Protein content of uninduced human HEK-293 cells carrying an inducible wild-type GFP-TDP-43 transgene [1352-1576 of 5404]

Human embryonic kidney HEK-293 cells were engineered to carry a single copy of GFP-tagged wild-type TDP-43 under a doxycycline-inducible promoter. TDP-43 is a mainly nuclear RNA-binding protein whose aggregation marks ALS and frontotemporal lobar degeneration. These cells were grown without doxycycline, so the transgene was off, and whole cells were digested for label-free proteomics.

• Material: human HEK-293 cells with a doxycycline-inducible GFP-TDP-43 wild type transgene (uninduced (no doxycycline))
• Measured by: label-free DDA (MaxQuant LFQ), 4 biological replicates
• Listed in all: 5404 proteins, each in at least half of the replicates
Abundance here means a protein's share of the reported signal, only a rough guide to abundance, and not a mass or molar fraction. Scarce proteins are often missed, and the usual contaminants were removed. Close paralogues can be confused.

| rank | symbol | protein name | abundance (ppm) | found in |
| --- | --- | --- | --- | --- |
| 1352 | S100A10 | Protein S100-A10 | 100 | 4/4 |
| 1353 | GMFB | Glia maturation factor beta | 100 | 4/4 |
| 1354 | SF3B6 | Splicing factor 3B subunit 6 | 100 | 4/4 |
| 1355 | CEP170 | Centrosomal protein of 170 kDa | 100 | 4/4 |
| 1356 | TYMS | Thymidylate synthase | 100 | 4/4 |
| 1357 | THOC1 | THO complex subunit 1 | 100 | 4/4 |
| 1358 | UBE2S | Ubiquitin-conjugating enzyme E2 S | 100 | 4/4 |
| 1359 | AASS | Alpha-aminoadipic semialdehyde synthase, mitochondrial | 100 | 4/4 |
| 1360 | SRPRB | Signal recognition particle receptor subunit beta | 100 | 4/4 |
| 1361 | SPEN | Msx2-interacting protein | 100 | 4/4 |
| 1362 | PRRC2A | Protein PRRC2A | 100 | 4/4 |
| 1363 | CFL2 | Cofilin-2 | 100 | 4/4 |
| 1364 | LSM4 | U6 snRNA-associated Sm-like protein LSm4 | 100 | 4/4 |
| 1365 | PSMD14 | 26S proteasome non-ATPase regulatory subunit 14 | 100 | 4/4 |
| 1366 | GFM1 | Elongation factor G, mitochondrial | 100 | 4/4 |
| 1367 | NSD3 | Histone-lysine N-methyltransferase NSD3 | 100 | 4/4 |
| 1368 | NAE1 | NEDD8-activating enzyme E1 regulatory subunit | 100 | 4/4 |
| 1369 | THOP1 | Thimet oligopeptidase | 99 | 4/4 |
| 1370 | ENOPH1 | Enolase-phosphatase E1 | 99 | 4/4 |
| 1371 | IRF2BP2 | Interferon regulatory factor 2-binding protein 2 | 99 | 4/4 |
| 1372 | SH3GLB2 | Endophilin-B2 | 99 | 4/4 |
| 1373 | UFM1 | Ubiquitin-fold modifier 1 | 99 | 4/4 |
| 1374 | PAPOLA | Poly(A) polymerase alpha | 99 | 4/4 |
| 1375 | CPSF2 | Cleavage and polyadenylation specificity factor subunit 2 | 99 | 4/4 |
| 1376 | CSTF2 | Cleavage stimulation factor subunit 2 | 99 | 4/4 |
| 1377 | RPL36 | Large ribosomal subunit protein eL36 | 99 | 4/4 |
| 1378 | MCCC2 | Methylcrotonoyl-CoA carboxylase beta chain, mitochondrial | 99 | 4/4 |
| 1379 | ATP13A1 | Endoplasmic reticulum transmembrane helix translocase | 98 | 4/4 |
| 1380 | DDX39A | ATP-dependent RNA helicase DDX39A | 98 | 4/4 |
| 1381 | POLR1C | DNA-directed RNA polymerases I and III subunit RPAC1 | 98 | 4/4 |
| 1382 | ATAD3B | ATPase family AAA domain-containing protein 3B | 98 | 4/4 |
| 1383 | UQCRB | Cytochrome b-c1 complex subunit 7 | 98 | 4/4 |
| 1384 | NLE1 | Notchless protein homolog 1 | 98 | 4/4 |
| 1385 | CCT6B | T-complex protein 1 subunit zeta-2 | 98 | 3/4 |
| 1386 | NUP43 | Nucleoporin Nup43 | 98 | 4/4 |
| 1387 | COTL1 | Coactosin-like protein | 98 | 4/4 |
| 1388 | PHF5A | PHD finger-like domain-containing protein 5A | 98 | 4/4 |
| 1389 | RPL35A | Large ribosomal subunit protein eL33 | 98 | 4/4 |
| 1390 | KDM1A | Lysine-specific histone demethylase 1A | 98 | 4/4 |
| 1391 | CWF19L1 | CWF19-like protein 1 | 98 | 4/4 |
| 1392 | FKBP8 | Peptidyl-prolyl cis-trans isomerase FKBP8 | 97 | 4/4 |
| 1393 | AKAP1 | A-kinase anchor protein 1, mitochondrial | 97 | 4/4 |
| 1394 | METAP1 | Methionine aminopeptidase 1 | 97 | 4/4 |
| 1395 | GIGYF2 | GRB10-interacting GYF protein 2 | 97 | 4/4 |
| 1396 | BAZ1A | Bromodomain adjacent to zinc finger domain protein 1A | 97 | 4/4 |
| 1397 | NAA25 | N-alpha-acetyltransferase 25, NatB auxiliary subunit | 97 | 4/4 |
| 1398 | GOLM1 | Golgi membrane protein 1 | 97 | 4/4 |
| 1399 | CPSF7 | Cleavage and polyadenylation specificity factor subunit 7 | 97 | 4/4 |
| 1400 | WBP11 | WW domain-binding protein 11 | 97 | 4/4 |
| 1401 | HDDC2 | 5'-deoxynucleotidase HDDC2 | 97 | 4/4 |
| 1402 | CARS1 | Cysteine--tRNA ligase, cytoplasmic | 97 | 4/4 |
| 1403 | TMEM43 | Transmembrane protein 43 | 96 | 4/4 |
| 1404 | TMED9 | Transmembrane emp24 domain-containing protein 9 | 96 | 4/4 |
| 1405 | RPS6KA3 | Ribosomal protein S6 kinase alpha-3 | 96 | 4/4 |
| 1406 | ZNF207 | BUB3-interacting and GLEBS motif-containing protein ZNF207 | 96 | 4/4 |
| 1407 | IRGQ | Immunity-related GTPase family Q protein | 96 | 4/4 |
| 1408 | ATP5MG | ATP synthase F(0) complex subunit g, mitochondrial | 96 | 4/4 |
| 1409 | APEH | Acylamino-acid-releasing enzyme | 96 | 4/4 |
| 1410 | WDR3 | WD repeat-containing protein 3 | 96 | 4/4 |
| 1411 | UROD | Uroporphyrinogen decarboxylase | 96 | 4/4 |
| 1412 | CENPF | Centromere protein F | 96 | 4/4 |
| 1413 | UTP15 | U3 small nucleolar RNA-associated protein 15 homolog | 96 | 4/4 |
| 1414 | SMNDC1 | Survival of motor neuron-related-splicing factor 30 | 96 | 4/4 |
| 1415 | PUS7 | Pseudouridylate synthase 7 homolog | 96 | 4/4 |
| 1416 | CBX1 | Chromobox protein homolog 1 | 95 | 4/4 |
| 1417 | POLR2C | DNA-directed RNA polymerase II subunit RPB3 | 95 | 4/4 |
| 1418 | RNASEH2A | Ribonuclease H2 subunit A | 95 | 4/4 |
| 1419 | NT5DC1 | 5'-nucleotidase domain-containing protein 1 | 95 | 4/4 |
| 1420 | CAPNS1 | Calpain small subunit 1 | 95 | 4/4 |
| 1421 | GPKOW | G-patch domain and KOW motifs-containing protein | 95 | 4/4 |
| 1422 | NDC80 | Kinetochore protein NDC80 homolog | 95 | 4/4 |
| 1423 | RFC2 | Replication factor C subunit 2 | 94 | 4/4 |
| 1424 | STAT1 | Signal transducer and activator of transcription 1-alpha/beta | 94 | 4/4 |
| 1425 | WNK1 | Serine/threonine-protein kinase WNK1 | 94 | 4/4 |
| 1426 | PDCD6 | Programmed cell death protein 6 | 94 | 4/4 |
| 1427 | HK2 | Hexokinase-2 | 94 | 4/4 |
| 1428 | RPL38 | Large ribosomal subunit protein eL38 | 94 | 3/4 |
| 1429 | PEA15 | Astrocytic phosphoprotein PEA-15 | 93 | 4/4 |
| 1430 | NUDT19 | Acyl-coenzyme A diphosphatase NUDT19 | 93 | 4/4 |
| 1431 | TLE3 | Transducin-like enhancer protein 3 | 93 | 4/4 |
| 1432 | PBRM1 | Protein polybromo-1 | 93 | 4/4 |
| 1433 | UTRN | Utrophin | 93 | 4/4 |
| 1434 | VPS4A | Vacuolar protein sorting-associated protein 4A | 93 | 4/4 |
| 1435 | TRIM25 | E3 ubiquitin/ISG15 ligase TRIM25 | 93 | 4/4 |
| 1436 | PPA2 | Inorganic pyrophosphatase 2, mitochondrial | 93 | 4/4 |
| 1437 | MAT2B | Methionine adenosyltransferase 2 subunit beta | 93 | 4/4 |
| 1438 | PHF6 | PHD finger protein 6 | 93 | 4/4 |
| 1439 | LIG1 | DNA ligase 1 | 93 | 4/4 |
| 1440 | KLC2 | Kinesin light chain 2 | 93 | 4/4 |
| 1441 | SMARCC2 | SWI/SNF complex subunit SMARCC2 | 92 | 4/4 |
| 1442 | UFL1 | E3 UFM1-protein ligase 1 | 92 | 4/4 |
| 1443 | PUM3 | Pumilio homolog 3 | 92 | 4/4 |
| 1444 | P3H1 | Prolyl 3-hydroxylase 1 | 92 | 4/4 |
| 1445 | EPHX1 | Epoxide hydrolase 1 | 92 | 4/4 |
| 1446 | PHPT1 | 14 kDa phosphohistidine phosphatase | 92 | 4/4 |
| 1447 | DDX19A/DDX19B | ATP-dependent RNA helicase DDX19A | 92 | 4/4 |
| 1448 | ZC3H15 | Zinc finger CCCH domain-containing protein 15 | 92 | 4/4 |
| 1449 | ECI1 | Enoyl-CoA delta isomerase 1, mitochondrial | 92 | 4/4 |
| 1450 | CSTF3 | Cleavage stimulation factor subunit 3 | 92 | 4/4 |
| 1451 | NDUFS3 | NADH dehydrogenase [ubiquinone] iron-sulfur protein 3, mitochondrial | 91 | 4/4 |
| 1452 | AK4 | Adenylate kinase 4, mitochondrial | 91 | 4/4 |
| 1453 | CTNNA2 | Catenin alpha-2 | 91 | 4/4 |
| 1454 | AAMP | Angio-associated migratory cell protein | 91 | 4/4 |
| 1455 | UBQLN1 | Ubiquilin-1 | 91 | 4/4 |
| 1456 | PEF1 | Peflin | 90 | 4/4 |
| 1457 | SUCLG1 | Succinate--CoA ligase [ADP/GDP-forming] subunit alpha, mitochondrial | 90 | 4/4 |
| 1458 | DDX54 | ATP-dependent RNA helicase DDX54 | 90 | 4/4 |
| 1459 | SAMM50 | Sorting and assembly machinery component 50 homolog | 90 | 4/4 |
| 1460 | COX6B1 | Cytochrome c oxidase subunit 6B1 | 90 | 4/4 |
| 1461 | ZRANB2 | Zinc finger Ran-binding domain-containing protein 2 | 90 | 4/4 |
| 1462 | EMC1 | ER membrane protein complex subunit 1 | 90 | 4/4 |
| 1463 | LYAR | Cell growth-regulating nucleolar protein | 90 | 4/4 |
| 1464 | POLR2E | DNA-directed RNA polymerases I, II, and III subunit RPABC1 | 90 | 4/4 |
| 1465 | SEPTIN11 | Septin-11 | 90 | 4/4 |
| 1466 | CAST | Calpastatin | 89 | 4/4 |
| 1467 | MPST | 3-mercaptopyruvate sulfurtransferase | 89 | 4/4 |
| 1468 | UBE2C | Ubiquitin-conjugating enzyme E2 C | 89 | 4/4 |
| 1469 | CDC123 | Translation initiation factor eIF2 assembly protein | 89 | 4/4 |
| 1470 | ADD1 | Alpha-adducin | 89 | 4/4 |
| 1471 | NOC2L | Nucleolar complex protein 2 homolog | 89 | 4/4 |
| 1472 | MRPL19 | Large ribosomal subunit protein bL19m | 89 | 4/4 |
| 1473 | LRWD1 | Leucine-rich repeat and WD repeat-containing protein 1 | 89 | 4/4 |
| 1474 | RFC1 | Replication factor C subunit 1 | 89 | 4/4 |
| 1475 | RPRD1A | Regulation of nuclear pre-mRNA domain-containing protein 1A | 89 | 4/4 |
| 1476 | AP3B1 | AP-3 complex subunit beta-1 | 88 | 4/4 |
| 1477 | RNF20 | E3 ubiquitin-protein ligase BRE1A | 88 | 4/4 |
| 1478 | GNAS | Guanine nucleotide-binding protein G(s) subunit alpha isoforms short | 88 | 4/4 |
| 1479 | PCBD1 | Pterin-4-alpha-carbinolamine dehydratase | 88 | 4/4 |
| 1480 | AARS2 | Alanine--tRNA ligase, mitochondrial | 88 | 4/4 |
| 1481 | FIP1L1 | Pre-mRNA 3'-end-processing factor FIP1 | 88 | 4/4 |
| 1482 | RAB3GAP1 | Rab3 GTPase-activating protein catalytic subunit | 88 | 4/4 |
| 1483 | HDAC2 | Histone deacetylase 2 | 88 | 4/4 |
| 1484 | PRPF31 | U4/U6 small nuclear ribonucleoprotein Prp31 | 88 | 4/4 |
| 1485 | CYFIP1 | Cytoplasmic FMR1-interacting protein 1 | 87 | 4/4 |
| 1486 | TRIP13 | Pachytene checkpoint protein 2 homolog | 87 | 4/4 |
| 1487 | DCAF7 | DDB1- and CUL4-associated factor 7 | 87 | 4/4 |
| 1488 | SAFB2 | Scaffold attachment factor B2 | 87 | 4/4 |
| 1489 | PSMB6 | Proteasome subunit beta type-6 | 87 | 4/4 |
| 1490 | PAPSS1 | Bifunctional 3'-phosphoadenosine 5'-phosphosulfate synthase 1 | 87 | 4/4 |
| 1491 | QKI | KH domain-containing RNA-binding protein QKI | 87 | 4/4 |
| 1492 | FLII | Protein flightless-1 homolog | 87 | 4/4 |
| 1493 | BLVRA | Biliverdin reductase A | 87 | 4/4 |
| 1494 | GATD1 | Glutamine amidotransferase-like class 1 domain-containing protein 1 | 87 | 4/4 |
| 1495 | UBE2K | Ubiquitin-conjugating enzyme E2 K | 87 | 4/4 |
| 1496 | NOL9 | Polynucleotide 5'-hydroxyl-kinase NOL9 | 86 | 4/4 |
| 1497 | MYO1C | Unconventional myosin-Ic | 86 | 4/4 |
| 1498 | RNASEH2B | Ribonuclease H2 subunit B | 86 | 4/4 |
| 1499 | AHCYL1 | S-adenosylhomocysteine hydrolase-like protein 1 | 86 | 4/4 |
| 1500 | ARPC3 | Actin-related protein 2/3 complex subunit 3 | 86 | 4/4 |
| 1501 | CLPB | Mitochondrial disaggregase | 86 | 4/4 |
| 1502 | GRHPR | Glyoxylate reductase/hydroxypyruvate reductase | 86 | 4/4 |
| 1503 | ZYX | Zyxin | 86 | 4/4 |
| 1504 | HMMR | Hyaluronan mediated motility receptor | 86 | 4/4 |
| 1505 | PKN2 | Serine/threonine-protein kinase N2 | 86 | 4/4 |
| 1506 | MCTS1 | Malignant T-cell-amplified sequence 1 | 86 | 4/4 |
| 1507 | CUTA | Protein CutA | 85 | 4/4 |
| 1508 | NOP16 | Nucleolar protein 16 | 85 | 4/4 |
| 1509 | SLC12A2 | Solute carrier family 12 member 2 | 85 | 4/4 |
| 1510 | SF3B4 | Splicing factor 3B subunit 4 | 85 | 4/4 |
| 1511 | DSTN | Destrin | 85 | 4/4 |
| 1512 | MRPL46 | Large ribosomal subunit protein mL46 | 85 | 4/4 |
| 1513 | ZC3H14 | Zinc finger CCCH domain-containing protein 14 | 84 | 4/4 |
| 1514 | FAM3C | Protein FAM3C | 84 | 4/4 |
| 1515 | YARS2 | Tyrosine--tRNA ligase, mitochondrial | 84 | 4/4 |
| 1516 | UMPS | Uridine 5'-monophosphate synthase | 84 | 4/4 |
| 1517 | COX17 | Cytochrome c oxidase copper chaperone | 84 | 4/4 |
| 1518 | CHAMP1 | Chromosome alignment-maintaining phosphoprotein 1 | 84 | 4/4 |
| 1519 | ATP6V1H | V-type proton ATPase subunit H | 84 | 4/4 |
| 1520 | COMMD9 | COMM domain-containing protein 9 | 84 | 4/4 |
| 1521 | UAP1 | UDP-N-acetylhexosamine pyrophosphorylase | 84 | 4/4 |
| 1522 | NLN | Neurolysin, mitochondrial | 84 | 4/4 |
| 1523 | SUPV3L1 | ATP-dependent RNA helicase SUPV3L1, mitochondrial | 84 | 4/4 |
| 1524 | CEBPZ | CCAAT/enhancer-binding protein zeta | 84 | 4/4 |
| 1525 | DDX50 | ATP-dependent RNA helicase DDX50 | 84 | 4/4 |
| 1526 | NSDHL | Sterol-4-alpha-carboxylate 3-dehydrogenase, decarboxylating | 84 | 4/4 |
| 1527 | FAM120A | Constitutive coactivator of PPAR-gamma-like protein 1 | 83 | 4/4 |
| 1528 | TST | Thiosulfate sulfurtransferase | 83 | 4/4 |
| 1529 | HDHD5 | Haloacid dehalogenase-like hydrolase domain-containing 5 | 83 | 4/4 |
| 1530 | LAMTOR5 | Ragulator complex protein LAMTOR5 | 83 | 4/4 |
| 1531 | HIBCH | 3-hydroxyisobutyryl-CoA hydrolase, mitochondrial | 83 | 4/4 |
| 1532 | HMBS | Porphobilinogen deaminase | 83 | 4/4 |
| 1533 | HEBP2 | Heme-binding protein 2 | 83 | 4/4 |
| 1534 | COA3 | Cytochrome c oxidase assembly factor 3 homolog, mitochondrial | 83 | 4/4 |
| 1535 | CUL3 | Cullin-3 | 83 | 4/4 |
| 1536 | DNAAF5 | Dynein axonemal assembly factor 5 | 83 | 4/4 |
| 1537 | STT3A | Dolichyl-diphosphooligosaccharide--protein glycosyltransferase subunit STT3A | 83 | 4/4 |
| 1538 | COPS6 | COP9 signalosome complex subunit 6 | 83 | 4/4 |
| 1539 | NCBP1 | Nuclear cap-binding protein subunit 1 | 83 | 4/4 |
| 1540 | CD81 | CD81 antigen | 83 | 4/4 |
| 1541 | DCXR | L-xylulose reductase | 82 | 4/4 |
| 1542 | ALDH3A2 | Aldehyde dehydrogenase family 3 member A2 | 82 | 4/4 |
| 1543 | UBAP2 | Ubiquitin-associated protein 2 | 82 | 4/4 |
| 1544 | GNB2 | Guanine nucleotide-binding protein G(I)/G(S)/G(T) subunit beta-2 | 82 | 4/4 |
| 1545 | AATF | Protein AATF | 82 | 4/4 |
| 1546 | CBR3 | Carbonyl reductase [NADPH] 3 | 82 | 4/4 |
| 1547 | SSR4 | Translocon-associated protein subunit delta | 82 | 4/4 |
| 1548 | PTPN1 | Tyrosine-protein phosphatase non-receptor type 1 | 82 | 4/4 |
| 1549 | EMG1 | Ribosomal RNA small subunit methyltransferase NEP1 | 82 | 4/4 |
| 1550 | CBS | Cystathionine beta-synthase | 82 | 4/4 |
| 1551 | FTO | Alpha-ketoglutarate-dependent dioxygenase FTO | 82 | 4/4 |
| 1552 | UGP2 | UTP--glucose-1-phosphate uridylyltransferase | 82 | 4/4 |
| 1553 | WDR43 | WD repeat-containing protein 43 | 82 | 4/4 |
| 1554 | CUL2 | Cullin-2 | 81 | 4/4 |
| 1555 | GPD2 | Glycerol-3-phosphate dehydrogenase, mitochondrial | 81 | 4/4 |
| 1556 | GATAD2B | Transcriptional repressor p66-beta | 81 | 4/4 |
| 1557 | HSPA14 | Heat shock 70 kDa protein 14 | 81 | 4/4 |
| 1558 | NXF1 | Nuclear RNA export factor 1 | 81 | 4/4 |
| 1559 | RPS29 | Small ribosomal subunit protein uS14 | 81 | 4/4 |
| 1560 | ARF5 | ADP-ribosylation factor 5 | 81 | 4/4 |
| 1561 | TRAPPC3 | Trafficking protein particle complex subunit 3 | 81 | 4/4 |
| 1562 | EIF2B3 | Translation initiation factor eIF2B subunit gamma | 81 | 4/4 |
| 1563 | PLIN3 | Perilipin-3 | 81 | 4/4 |
| 1564 | UGDH | UDP-glucose 6-dehydrogenase | 81 | 4/4 |
| 1565 | NAPA | Alpha-soluble NSF attachment protein | 81 | 4/4 |
| 1566 | TOMM40 | Mitochondrial import receptor subunit TOM40 homolog | 80 | 4/4 |
| 1567 | LARP4B | La-related protein 4B | 80 | 4/4 |
| 1568 | SNX1 | Sorting nexin-1 | 80 | 4/4 |
| 1569 | RAB8A | Ras-related protein Rab-8A | 80 | 4/4 |
| 1570 | DIDO1 | Death-inducer obliterator 1 | 80 | 4/4 |
| 1571 | GATAD2A | Transcriptional repressor p66-alpha | 80 | 4/4 |
| 1572 | CCDC6 | Coiled-coil domain-containing protein 6 | 80 | 4/4 |
| 1573 | STX12 | Syntaxin-12 | 80 | 4/4 |
| 1574 | PSMD9 | 26S proteasome non-ATPase regulatory subunit 9 | 80 | 4/4 |
| 1575 | GLUL | Glutamine synthetase | 80 | 4/4 |
| 1576 | CKS1B | Cyclin-dependent kinases regulatory subunit 1 | 80 | 4/4 |